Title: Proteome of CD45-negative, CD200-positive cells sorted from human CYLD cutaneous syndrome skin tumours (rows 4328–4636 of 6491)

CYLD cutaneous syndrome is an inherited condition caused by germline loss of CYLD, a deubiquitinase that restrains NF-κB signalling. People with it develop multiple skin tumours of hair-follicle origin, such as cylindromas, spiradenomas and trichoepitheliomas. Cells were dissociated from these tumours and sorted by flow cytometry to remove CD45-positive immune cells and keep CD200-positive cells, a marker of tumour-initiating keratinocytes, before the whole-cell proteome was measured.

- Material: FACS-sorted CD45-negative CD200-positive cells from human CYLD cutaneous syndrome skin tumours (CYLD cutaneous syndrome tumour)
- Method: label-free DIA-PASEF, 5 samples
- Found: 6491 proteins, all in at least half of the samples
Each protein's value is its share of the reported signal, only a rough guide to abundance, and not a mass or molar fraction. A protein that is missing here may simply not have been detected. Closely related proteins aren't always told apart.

Gene	Accession	Protein	Share (ppm)	Detected in
NFRKB	Q6P4R8	Nuclear factor related to kappa-B-binding protein	21	5/5
DHX29	Q7Z478	ATP-dependent RNA helicase DHX29	21	5/5
RELL1	Q8IUW5	RELT-like protein 1	21	5/5
LPGAT1	Q92604	Acyl-CoA:lysophosphatidylglycerol acyltransferase 1	21	5/5
LYRM7	Q5U5X0	Complex III assembly factor LYRM7	21	5/5
KIAA0930	Q6ICG6	Uncharacterized protein KIAA0930	21	5/5
NFYB	P25208	Nuclear transcription factor Y subunit beta	21	5/5
CERS3	Q8IU89	Ceramide synthase 3	21	5/5
CAAP1	Q9H8G2	Caspase activity and apoptosis inhibitor 1	21	5/5
CEP135	Q66GS9	Centrosomal protein of 135 kDa	21	5/5
SAV1	Q9H4B6	Protein salvador homolog 1	21	5/5
L3HYPDH	Q96EM0	Trans-3-hydroxy-L-proline dehydratase	21	4/5
CHMP5	Q9NZZ3	Charged multivesicular body protein 5	21	5/5
HOOK2	Q96ED9	Protein Hook homolog 2	21	5/5
CWC22	Q9HCG8	Pre-mRNA-splicing factor CWC22 homolog	21	5/5
RBPJ	Q06330	Recombining binding protein suppressor of hairless	21	5/5
ROR2	Q01974	Tyrosine-protein kinase transmembrane receptor ROR2	21	5/5
IFT52	Q9Y366	Intraflagellar transport protein 52 homolog	21	5/5
DMTN	Q08495	Dematin	21	4/5
GPT	P24298	Alanine aminotransferase 1	21	5/5
MNAT1	P51948	CDK-activating kinase assembly factor MAT1	21	5/5
HINT3	Q9NQE9	Adenosine 5'-monophosphoramidase HINT3	21	5/5
LSM14B	Q9BX40	Protein LSM14 homolog B	21	5/5
ELOA	Q14241	Elongin-A	21	5/5
COG7	P83436	Conserved oligomeric Golgi complex subunit 7	21	5/5
MTMR3	Q13615	Phosphatidylinositol-3,5-bisphosphate 3-phosphatase MTMR3	21	5/5
ZNF629	Q9UEG4	Zinc finger protein 629	21	5/5
PPP1R12C	Q9BZL4	Protein phosphatase 1 regulatory subunit 12C	21	5/5
KRT13	P13646	Keratin, type I cytoskeletal 13	21	5/5
TRAFD1	O14545	TRAF-type zinc finger domain-containing protein 1	21	5/5
APLF	Q8IW19	Aprataxin and PNK-like factor	21	5/5
LSM5	Q9Y4Y9	U6 snRNA-associated Sm-like protein LSm5	21	4/5
POLR3K	Q9Y2Y1	DNA-directed RNA polymerase III subunit RPC10	21	5/5
MEIS2	O14770	Homeobox protein Meis2	21	5/5
COMMD10	Q9Y6G5	COMM domain-containing protein 10	21	5/5
CARHSP1	Q9Y2V2	Calcium-regulated heat-stable protein 1	21	3/5
PRORP	O15091	Mitochondrial ribonuclease P catalytic subunit	21	5/5
KDM1B	Q8NB78	Lysine-specific histone demethylase 2	21	5/5
FMNL3	Q8IVF7	Formin-like protein 3	21	5/5
PEX6	Q13608	Peroxisomal ATPase PEX6	21	5/5
AFAP1L2	Q8N4X5	Actin filament-associated protein 1-like 2	21	5/5
PARP16	Q8N5Y8	Protein mono-ADP-ribosyltransferase PARP16	21	5/5
GEMIN4	P57678	Gem-associated protein 4	21	5/5
NAPG	Q99747	Gamma-soluble NSF attachment protein	21	5/5
WDR20	Q8TBZ3	WD repeat-containing protein 20	21	4/5
GIT2	Q14161	ARF GTPase-activating protein GIT2	21	5/5
CRBN	Q96SW2	Protein cereblon	21	5/5
YKT6	O15498	Synaptobrevin homolog YKT6	21	5/5
WASHC2A	Q641Q2	WASH complex subunit 2A	21	5/5
COMMD9	Q9P000	COMM domain-containing protein 9	21	5/5
ATRN	O75882	Attractin	21	5/5
HOMER3	Q9NSC5	Homer protein homolog 3	21	5/5
TANC1	Q9C0D5	Protein TANC1	21	5/5
CUL9	Q8IWT3	Cullin-9	21	5/5
ZFC3H1	O60293	Zinc finger C3H1 domain-containing protein	21	5/5
TPMT	P51580	Thiopurine S-methyltransferase	21	5/5
KAT6A	Q92794	Histone acetyltransferase KAT6A	21	5/5
FBXW8	Q8N3Y1	F-box/WD repeat-containing protein 8	21	5/5
SLC15A4	Q8N697	Solute carrier family 15 member 4	21	5/5
YIF1A	O95070	Protein YIF1A	21	5/5
DSC2	Q02487	Desmocollin-2	21	5/5
PSEN1	P49768	Presenilin-1	21	5/5
CD63	P08962	CD63 antigen	21	5/5
UGGT2	Q9NYU1	UDP-glucose:glycoprotein glucosyltransferase 2	21	5/5
USP13	Q92995	Ubiquitin carboxyl-terminal hydrolase 13	21	5/5
MED12L/MED12	Q86YW9	Mediator of RNA polymerase II transcription subunit 12-like protein	21	5/5
USP15	Q9Y4E8	Ubiquitin carboxyl-terminal hydrolase 15	21	5/5
MPDZ	O75970	Multiple PDZ domain protein	21	5/5
BAG3	O95817	BAG family molecular chaperone regulator 3	21	5/5
SUGCT	Q9HAC7	Succinyl-CoA:glutarate CoA-transferase	21	5/5
DPP9	Q86TI2	Dipeptidyl peptidase 9	21	5/5
TTC4	O95801	Tetratricopeptide repeat protein 4	21	5/5
RPS6KB2	Q9UBS0	Ribosomal protein S6 kinase beta-2	21	5/5
FNBP1	Q96RU3	Formin-binding protein 1	21	5/5
AP1M2	Q9Y6Q5	AP-1 complex subunit mu-2	20	5/5
SERAC1	Q96JX3	Protein SERAC1	20	5/5
PPTC7	Q8NI37	Protein phosphatase PTC7 homolog	20	5/5
PM20D2	Q8IYS1	Xaa-Arg dipeptidase	20	5/5
B4GALT1	P15291	Beta-1,4-galactosyltransferase 1	20	5/5
SRP19	P09132	Signal recognition particle 19 kDa protein	20	5/5
ZNF516	Q92618	Zinc finger protein 516	20	5/5
LMBRD1	Q9NUN5	Lysosomal cobalamin transport escort protein LMBD1	20	5/5
SPHK2	Q9NRA0	Sphingosine kinase 2	20	5/5
RCN3	Q96D15	Reticulocalbin-3	20	5/5
TATDN1	Q6P1N9	Deoxyribonuclease TATDN1	20	5/5
DDX28	Q9NUL7	Probable ATP-dependent RNA helicase DDX28	20	5/5
DNAJC30	Q96LL9	DnaJ homolog subfamily C member 30, mitochondrial	20	5/5
BRI3BP	Q8WY22	BRI3-binding protein	20	5/5
RIPK1	Q13546	Receptor-interacting serine/threonine-protein kinase 1	20	5/5
RBMS3	Q6XE24	RNA-binding motif, single-stranded-interacting protein 3	20	5/5
RAMAC	Q9BTL3	RNA guanine-N7 methyltransferase activating subunit	20	5/5
HIRIP3	Q9BW71	HIRA-interacting protein 3	20	5/5
GPD1L	Q8N335	Glycerol-3-phosphate dehydrogenase 1-like protein	20	5/5
SLC25A46	Q96AG3	Mitochondrial outer membrane protein SLC25A46	20	5/5
EPHA1	P21709	Ephrin type-A receptor 1	20	5/5
USP19	O94966	Ubiquitin carboxyl-terminal hydrolase 19	20	5/5
ARPIN	Q7Z6K5	Arpin	20	5/5
PSMG1	O95456	Proteasome assembly chaperone 1	20	5/5
USP28	Q96RU2	Ubiquitin carboxyl-terminal hydrolase 28	20	5/5
SNAP29	O95721	Synaptosomal-associated protein 29	20	5/5
UXS1	Q8NBZ7	UDP-glucuronic acid decarboxylase 1	20	5/5
COG8	Q96MW5	Conserved oligomeric Golgi complex subunit 8	20	5/5
LMOD1	P29536	Leiomodin-1	20	4/5
TTC9C	Q8N5M4	Tetratricopeptide repeat protein 9C	20	5/5
PTGR2	Q8N8N7	Prostaglandin reductase 2	20	5/5
XPOT	O43592	Exportin-T	20	5/5
DPYSL4	O14531	Dihydropyrimidinase-related protein 4	20	3/5
NAGLU	P54802	Alpha-N-acetylglucosaminidase	20	5/5
NSD3	Q9BZ95	Histone-lysine N-methyltransferase NSD3	20	5/5
CYP2S1	Q96SQ9	Cytochrome P450 2S1	20	5/5
GTF2H3	Q13889	General transcription factor IIH subunit 3	20	5/5
COMMD2	Q86X83	COMM domain-containing protein 2	20	5/5
MTHFSD	Q2M296	Methenyltetrahydrofolate synthase domain-containing protein	20	5/5
COA3	Q9Y2R0	Cytochrome c oxidase assembly factor 3 homolog, mitochondrial	20	5/5
KEAP1	Q14145	Kelch-like ECH-associated protein 1	20	5/5
GRK2	P25098	Beta-adrenergic receptor kinase 1	20	5/5
TMEM131	Q92545	Transmembrane protein 131	20	5/5
DEF6	Q9H4E7	Differentially expressed in FDCP 6 homolog	20	5/5
INTS4	Q96HW7	Integrator complex subunit 4	20	5/5
DDX60	Q8IY21	Probable ATP-dependent RNA helicase DDX60	20	5/5
SPAG7	O75391	Sperm-associated antigen 7	20	5/5
JMJD6	Q6NYC1	Bifunctional arginine demethylase and lysyl-hydroxylase JMJD6	20	5/5
SCYL2	Q6P3W7	SCY1-like protein 2	20	5/5
ZNF652	Q9Y2D9	Zinc finger protein 652	20	5/5
GEM	P55040	GTP-binding protein GEM	20	5/5
SCML2	Q9UQR0	Sex comb on midleg-like protein 2	20	5/5
NAA35	Q5VZE5	N-alpha-acetyltransferase 35, NatC auxiliary subunit	20	5/5
LRCH1	Q9Y2L9	Leucine-rich repeat and calponin homology domain-containing protein 1	20	5/5
GALM	Q96C23	Galactose mutarotase	20	4/5
MAST4	O15021	Microtubule-associated serine/threonine-protein kinase 4	20	5/5
NOTCH1	P46531	Neurogenic locus notch homolog protein 1	20	5/5
HEXIM1	O94992	Protein HEXIM1	20	5/5
MORF4L2	Q15014	Mortality factor 4-like protein 2	20	5/5
PACSIN3	Q9UKS6	Protein kinase C and casein kinase substrate in neurons protein 3	20	5/5
RNF31	Q96EP0	E3 ubiquitin-protein ligase RNF31	20	5/5
UBP1	Q9NZI7	Upstream-binding protein 1	20	5/5
SETD7	Q8WTS6	Histone-lysine N-methyltransferase SETD7	20	5/5
PAN3	Q58A45	PAN2-PAN3 deadenylation complex subunit PAN3	20	5/5
UTP15	Q8TED0	U3 small nucleolar RNA-associated protein 15 homolog	20	5/5
PHRF1	Q9P1Y6	PHD and RING finger domain-containing protein 1	20	5/5
CA5B	Q9Y2D0	Carbonic anhydrase 5B, mitochondrial	20	5/5
DUSP3	P51452	Dual specificity protein phosphatase 3	20	5/5
RNF41	Q9H4P4	E3 ubiquitin-protein ligase NRDP1	20	4/5
ITPRIP	Q8IWB1	Inositol 1,4,5-trisphosphate receptor-interacting protein	20	5/5
CFL2	Q9Y281	Cofilin-2	20	3/5
NSMCE1	Q8WV22	Non-structural maintenance of chromosomes element 1 homolog	20	5/5
CSNK1D/CSNK1E	P48730	Casein kinase I isoform delta	20	5/5
CEP97	Q8IW35	Centrosomal protein of 97 kDa	20	5/5
FUT8	Q9BYC5	Alpha-(1,6)-fucosyltransferase	20	5/5
EEF2K	O00418	Eukaryotic elongation factor 2 kinase	20	5/5
APOC3	P02656	Apolipoprotein C-III	20	4/5
AGPAT2	O15120	1-acyl-sn-glycerol-3-phosphate acyltransferase beta	20	5/5
A2M	P01023	Alpha-2-macroglobulin	20	5/5
TMEM186	Q96B77	Transmembrane protein 186	20	5/5
GPATCH8	Q9UKJ3	G patch domain-containing protein 8	20	5/5
OSBPL2	Q9H1P3	Oxysterol-binding protein-related protein 2	20	5/5
EPS15	P42566	Epidermal growth factor receptor substrate 15	20	5/5
TAF1	P21675	Transcription initiation factor TFIID subunit 1	20	5/5
VPS8	Q8N3P4	Vacuolar protein sorting-associated protein 8 homolog	20	5/5
ARFGEF1	Q9Y6D6	Brefeldin A-inhibited guanine nucleotide-exchange protein 1	20	5/5
LCN1	P31025	Lipocalin-1	20	4/5
C6orf120	Q7Z4R8	UPF0669 protein C6orf120	20	5/5
MOSPD2	Q8NHP6	Motile sperm domain-containing protein 2	20	5/5
ANAPC1	Q9H1A4	Anaphase-promoting complex subunit 1	20	5/5
NFIA	Q12857	Nuclear factor 1 A-type	20	5/5
ARHGEF16	Q5VV41	Rho guanine nucleotide exchange factor 16	20	5/5
LEO1	Q8WVC0	RNA polymerase-associated protein LEO1	20	5/5
NDUFAF1	Q9Y375	Complex I intermediate-associated protein 30, mitochondrial	20	5/5
KMT2D	O14686	Histone-lysine N-methyltransferase 2D	20	5/5
STX18	Q9P2W9	Syntaxin-18	20	5/5
BUD13	Q9BRD0	BUD13 homolog	20	5/5
KATNA1	O75449	Katanin p60 ATPase-containing subunit A1	20	5/5
NUDCD1	Q96RS6	NudC domain-containing protein 1	20	5/5
BASP1	P80723	Brain acid soluble protein 1	20	5/5
CELSR2	Q9HCU4	Cadherin EGF LAG seven-pass G-type receptor 2	20	5/5
ERBB2	P04626	Receptor tyrosine-protein kinase erbB-2	20	5/5
PCBD2	Q9H0N5	Pterin-4-alpha-carbinolamine dehydratase 2	20	5/5
ZKSCAN4	Q969J2	Zinc finger protein with KRAB and SCAN domains 4	20	5/5
KIDINS220	Q9ULH0	Kinase D-interacting substrate of 220 kDa	20	5/5
PIH1D1	Q9NWS0	PIH1 domain-containing protein 1	20	5/5
PPP6R2	O75170	Serine/threonine-protein phosphatase 6 regulatory subunit 2	20	5/5
COIL	P38432	Coilin	20	5/5
GOLIM4	O00461	Golgi integral membrane protein 4	20	5/5
WDR11	Q9BZH6	WD repeat-containing protein 11	20	5/5
SMUG1	Q53HV7	Single-strand selective monofunctional uracil DNA glycosylase	20	5/5
CNOT2	Q9NZN8	CCR4-NOT transcription complex subunit 2	20	5/5
CDK6	Q00534	Cyclin-dependent kinase 6	19	5/5
ZNF148	Q9UQR1	Zinc finger protein 148	19	5/5
TPD52L1	Q16890	Tumor protein D53	19	5/5
CLCN7	P51798	H(+)/Cl(-) exchange transporter 7	19	5/5
MAP3K6	O95382	Mitogen-activated protein kinase kinase kinase 6	19	5/5
ORC4	O43929	Origin recognition complex subunit 4	19	5/5
CMA1	P23946	Chymase	19	4/5
MTERF4	Q7Z6M4	Transcription termination factor 4, mitochondrial	19	5/5
MGAT2	Q10469	Alpha-1,6-mannosyl-glycoprotein 2-beta-N-acetylglucosaminyltransferase	19	5/5
ALOX15B	O15296	Polyunsaturated fatty acid lipoxygenase ALOX15B	19	4/5
IFIT1	P09914	Antiviral innate immune response effector IFIT1	19	5/5
L3MBTL2	Q969R5	Lethal(3)malignant brain tumor-like protein 2	19	5/5
ITCH	Q96J02	E3 ubiquitin-protein ligase Itchy homolog	19	5/5
REXO4	Q9GZR2	RNA exonuclease 4	19	5/5
ATF7IP	Q6VMQ6	Activating transcription factor 7-interacting protein 1	19	5/5
RSRC2	Q7L4I2	Arginine/serine-rich coiled-coil protein 2	19	5/5
GTPBP10	A4D1E9	GTP-binding protein 10	19	5/5
TAF2	Q6P1X5	Transcription initiation factor TFIID subunit 2	19	5/5
VRK3	Q8IV63	Serine/threonine-protein kinase VRK3	19	5/5
SIRT6	Q8N6T7	NAD-dependent protein deacylase sirtuin-6	19	5/5
PIN4	Q9Y237	Peptidyl-prolyl cis-trans isomerase NIMA-interacting 4	19	5/5
KAT14	Q9H8E8	Cysteine-rich protein 2-binding protein	19	5/5
THNSL2	Q86YJ6	Threonine synthase-like 2	19	5/5
FNDC3A	Q9Y2H6	Fibronectin type-III domain-containing protein 3A	19	5/5
GTF2H4	Q92759	General transcription factor IIH subunit 4	19	5/5
NEU1	Q99519	Sialidase-1	19	5/5
GPR107	Q5VW38	Protein GPR107	19	5/5
GALC	P54803	Galactocerebrosidase	19	5/5
POGK	Q9P215	Pogo transposable element with KRAB domain	19	5/5
SIN3B	O75182	Paired amphipathic helix protein Sin3b	19	5/5
TMEM41A	Q96HV5	Transmembrane protein 41A	19	5/5
GLI3	P10071	Transcriptional activator GLI3	19	5/5
GPRC5B	Q9NZH0	G-protein coupled receptor family C group 5 member B	19	5/5
C9	P02748	Complement component C9	19	3/5
QRSL1	Q9H0R6	Glutamyl-tRNA(Gln) amidotransferase subunit A, mitochondrial	19	5/5
BIN3	Q9NQY0	Bridging integrator 3	19	5/5
PRRC2B	Q5JSZ5	Protein PRRC2B	19	5/5
PAN2	Q504Q3	PAN2-PAN3 deadenylation complex catalytic subunit PAN2	19	5/5
DNLZ	Q5SXM8	DNL-type zinc finger protein	19	5/5
RPUSD2	Q8IZ73	Pseudouridylate synthase RPUSD2	19	5/5
FOXK2	Q01167	Forkhead box protein K2	19	5/5
GUF1	Q8N442	Translation factor GUF1, mitochondrial	19	5/5
HLTF	Q14527	Helicase-like transcription factor	19	5/5
WFS1	O76024	Wolframin	19	5/5
KPRP	Q5T749	Keratinocyte proline-rich protein	19	4/5
SBF1	O95248	Myotubularin-related protein 5	19	5/5
USP24	Q9UPU5	Ubiquitin carboxyl-terminal hydrolase 24	19	5/5
C11orf98	E9PRG8	Uncharacterized protein C11orf98	19	5/5
YIPF3	Q9GZM5	Protein YIPF3	19	5/5
ARL14EP	Q8N8R7	ARL14 effector protein	19	5/5
MAP1LC3A	Q9H492	Microtubule-associated protein 1 light chain 3 alpha	19	5/5
DUSP12	Q9UNI6	Dual specificity protein phosphatase 12	19	5/5
C1orf174	Q8IYL3	UPF0688 protein C1orf174	19	5/5
CERT1	Q9Y5P4	Ceramide transfer protein	19	5/5
IRX3	P78415	Iroquois-class homeodomain protein IRX-3	19	5/5
DCX	O43602	Neuronal migration protein doublecortin	19	5/5
NCOA2	Q15596	Nuclear receptor coactivator 2	19	5/5
ITPRID2	P28290	Protein ITPRID2	19	5/5
NFXL1	Q6ZNB6	NF-X1-type zinc finger protein NFXL1	19	5/5
BTD	P43251	Biotinidase	19	5/5
NKTR	P30414	NK-tumor recognition protein	19	5/5
RNF123	Q5XPI4	E3 ubiquitin-protein ligase RNF123	19	4/5
IGSF8	Q969P0	Immunoglobulin superfamily member 8	19	4/5
DCTN6	O00399	Dynactin subunit 6	19	5/5
NUDT11	Q96G61	Diphosphoinositol polyphosphate phosphohydrolase 3-beta	19	4/5
CTSO	P43234	Cathepsin O	19	5/5
ACTR8	Q9H981	Actin-related protein 8	19	5/5
MID1	O15344	E3 ubiquitin-protein ligase Midline-1	19	5/5
RXRA	P19793	Retinoic acid receptor RXR-alpha	19	5/5
STAT5B	P51692	Signal transducer and activator of transcription 5B	19	5/5
DHX16	O60231	Pre-mRNA-splicing factor ATP-dependent RNA helicase DHX16	19	5/5
STK38	Q15208	Serine/threonine-protein kinase 38	19	5/5
CNNM3	Q8NE01	Metal transporter CNNM3	19	5/5
RABEP1	Q15276	Rab GTPase-binding effector protein 1	19	5/5
RAB11FIP5	Q9BXF6	Rab11 family-interacting protein 5	19	5/5
MAPK8	P45983	Mitogen-activated protein kinase 8	19	5/5
NAA25	Q14CX7	N-alpha-acetyltransferase 25, NatB auxiliary subunit	19	5/5
CCNT1	O60563	Cyclin-T1	19	5/5
TRAPPC2L	Q9UL33	Trafficking protein particle complex subunit 2-like protein	19	4/5
YIF1B	Q5BJH7	Protein YIF1B	19	5/5
ZNF622	Q969S3	Cytoplasmic 60S subunit biogenesis factor ZNF622	19	5/5
GSDMA	Q96QA5	Gasdermin-A	19	4/5
SMG6	Q86US8	Telomerase-binding protein EST1A	19	5/5
PALM2AKAP2	Q9Y2D5	PALM2-AKAP2 fusion protein	19	5/5
PUSL1	Q8N0Z8	tRNA pseudouridine synthase-like 1	19	5/5
CTTNBP2NL	Q9P2B4	CTTNBP2 N-terminal-like protein	19	5/5
SNX18	Q96RF0	Sorting nexin-18	19	5/5
GALK2	Q01415	N-acetylgalactosamine kinase	19	4/5
OTULIN	Q96BN8	Ubiquitin thioesterase otulin	19	5/5
BRPF1	P55201	Peregrin	19	5/5
CROT	Q9UKG9	Peroxisomal carnitine O-octanoyltransferase	19	5/5
PSMG3	Q9BT73	Proteasome assembly chaperone 3	19	5/5
FHL3	Q13643	Four and a half LIM domains protein 3	19	5/5
YTHDF1	Q9BYJ9	YTH domain-containing family protein 1	19	4/5
PCNT	O95613	Pericentrin	19	5/5
USP8	P40818	Ubiquitin carboxyl-terminal hydrolase 8	19	5/5
UQCC1	Q9NVA1	Ubiquinol-cytochrome c reductase complex assembly factor 1	19	5/5
SH3BP4	Q9P0V3	SH3 domain-binding protein 4	19	5/5
IGSF3	O75054	Immunoglobulin superfamily member 3	19	5/5
MED15	Q96RN5	Mediator of RNA polymerase II transcription subunit 15	19	5/5
GLCE	O94923	D-glucuronyl C5-epimerase	19	5/5
IMPACT	Q9P2X3	Protein IMPACT	19	4/5
PARP10	Q53GL7	Protein mono-ADP-ribosyltransferase PARP10	19	5/5
CLCN3	P51790	H(+)/Cl(-) exchange transporter 3	19	5/5
ENOSF1	Q7L5Y1	Mitochondrial enolase superfamily member 1	19	4/5
TAF4	O00268	Transcription initiation factor TFIID subunit 4	19	5/5
CLUH	O75153	Clustered mitochondria protein homolog	19	5/5
EGR2	P11161	E3 SUMO-protein ligase EGR2	19	5/5
ADGRB1	O14514	Adhesion G protein-coupled receptor B1	19	5/5
FAM120B	Q96EK7	Constitutive coactivator of peroxisome proliferator-activated receptor gamma	19	5/5
SLC4A1AP	Q9BWU0	Kanadaptin	19	5/5
CBX7	O95931	Chromobox protein homolog 7	18	5/5
ZPR1	O75312	Zinc finger protein ZPR1	18	5/5
HSPA13	P48723	Heat shock 70 kDa protein 13	18	5/5
LENG8	Q96PV6	Leukocyte receptor cluster member 8	18	5/5
ACAD10	Q6JQN1	Acyl-CoA dehydrogenase family member 10	18	5/5
EMSY	Q7Z589	BRCA2-interacting transcriptional repressor EMSY	18	5/5
PNISR	Q8TF01	Arginine/serine-rich protein PNISR	18	5/5
AIDA	Q96BJ3	Axin interactor, dorsalization-associated protein	18	5/5
NPRL3	Q12980	GATOR1 complex protein NPRL3	18	5/5
RBL2	Q08999	Retinoblastoma-like protein 2	18	5/5
LRRFIP2	Q9Y608	Leucine-rich repeat flightless-interacting protein 2	18	5/5
RBP4	P02753	Retinol-binding protein 4	18	4/5